Mus musculus Erp44, Endoplasmic reticulum resident protein 44 [Q9D1Q6] (entries 1 to 249 of 498)

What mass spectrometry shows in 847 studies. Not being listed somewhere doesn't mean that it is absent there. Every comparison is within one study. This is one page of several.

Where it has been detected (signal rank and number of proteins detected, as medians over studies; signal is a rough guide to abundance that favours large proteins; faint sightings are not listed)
  pancreatic beta cells — no. 54 of 2700 (2 studies, 38 to 69)
  lacrimal gland — no. 44 of 1500 (1 study)
  pancreatic islets — no. 150 of 5500 (7 studies, 42 to 230)
  seminal vesicle — no. 52 of 560 (1 study)
  MIN6 cells — no. 180 of 5600 (2 studies, 120 to 250)
  prostate — no. 170 of 3100 (2 studies, 150 to 190)
  pericytes — no. 280 of 5000 (1 study)
  type II pneumocytes — no. 180 of 1600 (1 study)
  small intestine epithelium — no. 300 of 4200 (2 studies, 220 to 380)
  Paneth cells (Mus musculus with Salmonella enterica) — no. 320 of 4600 (1 study)
  calvarial osteoblasts — no. 340 of 4800 (1 study)
  Paneth cells — no. 340 of 4600 (1 study)
  sublingual gland — no. 330 of 3900 (1 study)
  hepatoma cells — no. 510 of 8600 (1 study)
  Purkinje cells — no. 290 of 2600 (1 study)
  colon epithelium (Mus musculus with Citrobacter rodentium) — no. 450 of 6300 (1 study)
  sperm — no. 380 of 4200 (3 studies, 180 to 430)
  intestine — no. 450 of 6000 (4 studies, 270 to 720)
  liver-recruited macrophages — no. 400 of 4600 (1 study)
  peritoneal mast cells — no. 410 of 4700 (1 study)
  intestinal epithelial cells — no. 530 of 7300 (1 study)
  liver sinusoidal endothelial cells — no. 510 of 6500 (1 study)
  RAW264.7 cells — no. 440 of 4900 (5 studies, 380 to 810)
  lymph node fibroblastic reticular cells — no. 330 of 2800 (1 study)
  submandibular gland — no. 390 of 3900 (1 study)
  peritoneal macrophages — no. 520 of 6800 (1 study)
  forebrain excitatory neurons — no. 440 of 4700 (1 study)
  podocytes — no. 480 of 5500 (2 studies, 410 to 550)
  primary hepatocytes — no. 460 of 4900 (2 studies, 250 to 660)
  intestinal crypts — no. 410 of 3800 (2 studies, 300 to 520)
  colon epithelial cells — no. 470 of 4700 (5 studies, 410 to 1200)
  small intestine — no. 540 of 6000 (2 studies, 500 to 570)
  round spermatids — no. 560 of 6100 (2 studies, 540 to 570)
  liver endothelial cells — no. 460 of 4100 (1 study)
  mast cells — no. 600 of 6600 (1 study)
  BMA3.1A7 cells — no. 550 of 5500 (1 study)
  proximal colon — no. 570 of 5900 (1 study)
  testis — no. 540 of 5200 (9 studies, middle half 340 to 630)
  pancreatic epithelial cells — no. 550 of 5400 (1 study)
  forearm bone — no. 600 of 6400 (1 study)
  intestinal organoids — no. 520 of 4600 (3 studies, 500 to 730)
  pancreas — no. 530 of 4800 (4 studies, 330 to 600)
  peritoneal exudate cells — no. 530 of 4700 (1 study)
  cultured microglia — no. 650 of 7000 (1 study)
  femur — no. 470 of 3700 (2 studies, 310 to 630)
  J774A.1 cells — no. 600 of 5900 (1 study)
  ovary — no. 650 of 6900 (2 studies, 570 to 740)
  hepatocytes — no. 570 of 5300 (4 studies, 180 to 760)
  stomach — no. 690 of 7700 (3 studies, 620 to 910)
  distal colon — no. 630 of 6000 (1 study)
  GT1-7 cells — no. 500 of 3700 (1 study)
  Y1 cells — no. 480 of 3400 (1 study)
  gastric epithelial cells — no. 540 of 4400 (1 study)
  lung fibroblasts — no. 690 of 7100 (1 study)
  skin fibroblasts — no. 610 of 5400 (1 study)
  spinal cord neural stem cells — no. 610 of 5400 (1 study)
  colon (Mus musculus with Citrobacter rodentium) — no. 570 of 4700 (1 study)
  gonadal white adipocytes — no. 730 of 7600 (1 study)
  macrophages — no. 620 of 5500 (2 studies, 480 to 760)
  jejunum — no. 620 of 5400 (3 studies, 550 to 820)
  bEnd.3 cells — no. 610 of 5300 (2 studies, 540 to 680)
  fibroblasts — no. 670 of 6400 (2 studies, 350 to 990)
  E0771 cells — no. 650 of 6000 (1 study)
  natural killer cells — no. 570 of 4600 (2 studies, 470 to 660)
  MEF cells — no. 610 of 5100 (1 study)
  leukemia stem cells — no. 680 of 6100 (2 studies, 380 to 980)
  AML cells — no. 660 of 5600 (1 study)
  cerebral microvessels — no. 420 of 2300 (1 study)
  tenocytes — no. 700 of 6200 (1 study)
  spermatocytes — no. 740 of 7000 (1 study)
  pelvis — no. 690 of 6100 (1 study)
  rectus femoris muscle — no. 470 of 2700 (1 study)
  blood progenitor cells — no. 840 of 8300 (1 study)
  lung endothelial cells — no. 280 of 900 (1 study)
  lung tumor — no. 660 of 5000 (2 studies, 440 to 880)
  middle cerebral artery — no. 310 of 1100 (1 study)
  inhibitory forebrain neurons — no. 580 of 3800 (1 study)
  MutuDC cells — no. 770 of 6400 (1 study)
  large intestine — no. 820 of 7300 (1 study)
  bone marrow-derived dendritic cells — no. 510 of 2900 (2 studies, 500 to 520)
  spinal cord macrophages — no. 880 of 8400 (1 study)
  primary neurons — no. 920 of 9200 (1 study)
  preosteoclasts — no. 720 of 5600 (1 study)
  kidney glomerulus — no. 920 of 8800 (1 study)
  glomerular endothelial cells — no. 620 of 4000 (1 study)
  calvaria — no. 670 of 4600 (1 study)
  cardiac outflow tract — no. 800 of 6200 (1 study)
  B cells — no. 790 of 6000 (3 studies, 390 to 970)
  hippocampal CA pyramidal cell layer — no. 630 of 3800 (1 study)
  spleen — no. 810 of 6100 (13 studies, middle half 710 to 920)
  kidney tubules — no. 820 of 6100 (2 studies, 800 to 840)
  cortical cultures — no. 680 of 4200 (1 study)
  osteoclasts — no. 620 of 3400 (1 study)
  liver — no. 710 of 4500 (97 studies, middle half 580 to 900)
  mini-oocytes — no. 830 of 6000 (1 study)
  cytotoxic T cells — no. 870 of 6600 (5 studies, 800 to 910)
  spleen B cells — no. 830 of 5900 (2 studies, 650 to 1000)
  T cells — no. 840 of 6100 (3 studies, 750 to 1500)
  bone marrow monocytes — no. 690 of 4100 (1 study)
  γδT17 cells — no. 840 of 6100 (1 study)
  bone marrow-derived macrophages — no. 650 of 3600 (13 studies, middle half 560 to 990)
  3T3-L1 adipocytes — no. 590 of 3000 (1 study)
  marginal zone B cells — no. 760 of 4900 (1 study)
  visceral adipose tissue — no. 870 of 6300 (2 studies, 480 to 1300)
  splenic marginal zone B cells — no. 770 of 4900 (1 study)
  cecum — no. 710 of 4200 (1 study)
  bone marrow inflammatory monocytes — no. 900 of 6700 (1 study)
  pulmonary artery smooth muscle cells — no. 520 of 2200 (1 study)
  Hoxb8-derived macrophages — no. 790 of 5100 (2 studies, 450 to 1100)
  renal proximal tubule cells — no. 500 of 2000 (1 study)
  cortical cultures (Mus musculus with Human alphaherpesvirus 1) — no. 710 of 4100 (1 study)
  bone marrow-derived dendritic cells (Mus musculus with Murine coronavirus) — no. 560 of 2600 (1 study)
  brain endothelial cells — no. 620 of 3100 (7 studies, 340 to 860)
  posterior presomitic mesoderm — no. 970 of 7400 (1 study)
  EpH4 cells — no. 480 of 1800 (1 study)
  lung neutrophils — no. 720 of 4000 (2 studies, 690 to 740)
  splenic red pulp macrophages — no. 910 of 6400 (1 study)
  anterior presomitic mesoderm — no. 990 of 7500 (1 study)
  right atrium — no. 850 of 5500 (2 studies, 770 to 930)
  KP-1 cells — no. 710 of 3600 (1 study)
  skeletal muscle endothelial cells — no. 330 of 810 (1 study)
  Ba/F3 cells — no. 830 of 4900 (3 studies, 760 to 1000)
  bone marrow neutrophils — no. 750 of 4000 (3 studies, 670 to 930)
  activated splenocytes — no. 840 of 5000 (1 study)
  somites — no. 1000 of 7500 (1 study)
  colon — no. 680 of 3300 (12 studies, middle half 650 to 800)
  CD4+ T cells — no. 930 of 6100 (9 studies, middle half 910 to 1200)
  hematopoietic progenitor cells — no. 970 of 6600 (1 study)
  mesangial cells — no. 710 of 3500 (1 study)
  CD8+ T cells — no. 980 of 6500 (15 studies, middle half 790 to 1400)
  immortalized bone marrow-derived macrophages — no. 810 of 4400 (5 studies, 730 to 1200)
  left atrium — no. 900 of 5300 (2 studies, 720 to 1100)
  dorsal root ganglion — no. 1100 of 7900 (3 studies, 670 to 1200)
  BV-2 cells — no. 970 of 6000 (5 studies, 660 to 2200)
  hippocampal neurons — no. 1100 of 7300 (2 studies)
  reprogrammed hepatocytes — no. 770 of 3800 (1 study)
  blood basophils — no. 760 of 3700 (1 study)
  spleen T cells — no. 730 of 3300 (1 study)
  glomeruli — no. 1200 of 9700 (1 study)
  gonadal adipose tissue — no. 1000 of 6400 (1 study)
  cortico-hippocampal neurons — no. 780 of 3800 (1 study)
  activated B cells — no. 1100 of 7800 (2 studies, 1000 to 1200)
  C2C12 myotubes — no. 780 of 3700 (4 studies, 530 to 1400)
  NCU10K cells — no. 770 of 3600 (1 study)
  cortical astrocytes — no. 800 of 3900 (2 studies, 740 to 860)
  subcutaneous adipose tissue — no. 1000 of 6200 (2 studies, 630 to 1400)
  glomerulus — no. 840 of 4200 (5 studies, 540 to 2200)
  lung — no. 930 of 5000 (21 studies, middle half 690 to 1100)
  dentate gyrus granule cell layer — no. 800 of 3700 (1 study)
  TtT/GF cells — no. 580 of 2000 (1 study)
  sciatic nerve — no. 970 of 5500 (6 studies, 720 to 1400)
  subcutaneous white adipose tissue — no. 1000 of 6100 (3 studies, 770 to 1000)
  colon enterocytes — no. 510 of 1500 (1 study)
  C2C12 cells — no. 1000 of 6100 (2 studies, 800 to 1300)
  hematopoietic stem cells — no. 950 of 5100 (2 studies, 720 to 1200)
  Neuro-2a cells — no. 970 of 5200 (4 studies, 660 to 1600)
  epididymal white adipose tissue — no. 940 of 4800 (5 studies, 460 to 1200)
  colon secretory progenitor cells — no. 460 of 1100 (1 study)
  paw skin — no. 1100 of 6900 (2 studies, 1100 to 1200)
  embryonic cerebral cortex — no. 1100 of 6200 (2 studies, 750 to 1400)
  embryonic fibroblasts — no. 950 of 4800 (26 studies, middle half 430 to 1200)
  kidney medullary cells — no. 890 of 4200 (1 study)
  thymus — no. 1200 of 7800 (3 studies, 670 to 1400)
  tendon — no. 750 of 3000 (2 studies, 650 to 840)
  colon absorptive progenitor cells — no. 560 of 1600 (1 study)
  trachea — no. 500 of 1300 (1 study)
  Hoxb8 progenitor cells — no. 960 of 4800 (1 study)
  alveolar type 2 cells — no. 850 of 3700 (1 study)
  embryo head — no. 1200 of 7400 (1 study)
  mIMCD-3 cells — no. 990 of 5100 (2 studies, 770 to 1200)
  MPC3 cells — no. 700 of 2500 (1 study)
  gonadal white adipose tissue — no. 460 of 1000 (1 study)
  intestinal crypt (Paneth cell-enriched) — no. 450 of 1000 (1 study)
  kidney — no. 990 of 4800 (28 studies, middle half 800 to 1200)
  neural stem cells — no. 850 of 3600 (4 studies, 350 to 2400)
  bronchoalveolar lavage fluid — no. 620 of 1900 (2 studies, 530 to 700)
  NIH-3T3 cells — no. 970 of 4600 (8 studies, middle half 760 to 1200)
  germinal vesicle oocytes — no. 890 of 3800 (2 studies, 830 to 940)
  lineage-negative bone marrow cells — no. 920 of 4000 (1 study)
  small cell lung cancer cells — no. 1100 of 5700 (1 study)
  cornea — no. 490 of 1100 (1 study)
  saliva — no. 760 of 2700 (1 study)
  alveolar macrophages — no. 930 of 4000 (1 study)
  blood plasma — no. 590 of 1600 (2 studies, 400 to 780)
  N9 microglia — no. 1200 of 6300 (1 study)
  quadriceps muscle — no. 820 of 3100 (3 studies, 530 to 1200)
  B16 cells — no. 1100 of 5600 (1 study)
  immortalized macrophages — no. 880 of 3400 (2 studies, 700 to 1000)
  ML-1 cells — no. 1200 of 7000 (1 study)
  forebrain — no. 1000 of 4700 (2 studies, 860 to 1200)
  cortical neurons — no. 1100 of 4900 (9 studies, middle half 850 to 1200)
  Hepa 1-6 cells — no. 1200 of 6100 (2 studies, 1100 to 1300)
  LM3 cells — no. 1200 of 5800 (1 study)
  KPK cells — no. 920 of 3700 (1 study)
  diaphragm — no. 1200 of 6100 (1 study)
  tail tendon — no. 750 of 2300 (1 study)
  pre-B cells — no. 850 of 3000 (2 studies, 750 to 950)
  aorta — no. 930 of 3600 (5 studies, 510 to 1000)
  synovial fluid cells — no. 870 of 3100 (1 study)
  lymph node T cells — no. 1300 of 7000 (1 study)
  bone marrow pro/pre-B cells — no. 1000 of 4200 (1 study)
  colonic mucus — no. 610 of 1500 (1 study)
  forepaw — no. 920 of 3500 (1 study)
  oocytes — no. 830 of 2800 (6 studies, 510 to 1100)
  nucleus pulposus — no. 1000 of 4300 (1 study)
  skin — no. 810 of 2600 (4 studies, 600 to 1100)
  muscle — no. 940 of 3500 (2 studies, 910 to 970)
  full-grown oocytes — no. 900 of 3200 (2 studies, 720 to 1100)
  NSC-34 cells — no. 1300 of 6300 (1 study)
  cecal submucosal edema — no. 730 of 2100 (1 study)
  tear fluid — no. 580 of 1300 (2 studies, 420 to 740)
  Pfa1 cells — no. 1000 of 4100 (1 study)
  neocortex — no. 1200 of 5100 (1 study)
  bone marrow — no. 1100 of 4400 (4 studies, 580 to 1400)
  superior mesenteric artery — no. 810 of 2400 (1 study)
  cochlea — no. 600 of 1300 (1 study)
  C2C12 myoblasts — no. 690 of 1700 (1 study)
  LLC cells — no. 1300 of 5500 (1 study)
  IMG microglial cells — no. 1500 of 7700 (2 studies)
  activated CD4+ T cells — no. 1200 of 4600 (2 studies, 1000 to 1300)
  lung adenocarcinoma cells — no. 1300 of 5500 (1 study)
  astrocytes — no. 1400 of 6800 (2 studies, 1000 to 1800)
  thoracic aorta — no. 1500 of 7900 (1 study)
  colon crypt stem cells — no. 690 of 1600 (1 study)
  gastrocnemius muscle — no. 950 of 3100 (6 studies, 840 to 1200)
  heart endothelial cells — no. 500 of 820 (1 study)
  neuroblastoma tumor — no. 1600 of 8200 (2 studies, 900 to 2200)
  pancreatic cancer cells — no. 1500 of 7100 (1 study)
  ileum — no. 690 of 1600 (3 studies, 520 to 740)
  Th17 cells — no. 1200 of 4600 (2 studies, 1100 to 1200)
  granulosa cells — no. 990 of 3200 (1 study)
  T-cell blasts — no. 1100 of 4100 (1 study)
  microglia — no. 1300 of 5600 (10 studies, middle half 900 to 1600)
  monocytic MDSCs — no. 760 of 1900 (1 study)
  primary myoblasts — no. 1300 of 5000 (2 studies, 710 to 1800)
  right ventricle — no. 1200 of 4800 (4 studies, 1100 to 1700)
  urine — no. 800 of 2000 (1 study)
  preCFU-E bone marrow progenitors — no. 1200 of 4400 (1 study)
  spermatogonia — no. 1400 of 5900 (2 studies, 1100 to 1700)
  mixed forebrain culture — no. 1000 of 3300 (1 study)
  bone marrow-derived macrophages (Mus musculus with Mycobacterium avium) — no. 830 of 2100 (1 study)
  iKras PDAC cells — no. 1300 of 5100 (1 study)
  pancreatic cancer organoids — no. 1300 of 5100 (1 study)
  cortex — no. 1200 of 4200 (3 studies, 780 to 1500)
  cerebral cortex — no. 1200 of 4800 (14 studies, middle half 1100 to 1700)
  skeletal muscle — no. 1100 of 3500 (14 studies, middle half 840 to 1200)
  circle of Willis — no. 1100 of 4000 (1 study)
  cerebellum — no. 1100 of 3600 (11 studies, middle half 880 to 1200)
  soleus muscle — no. 1200 of 4500 (6 studies, 820 to 1900)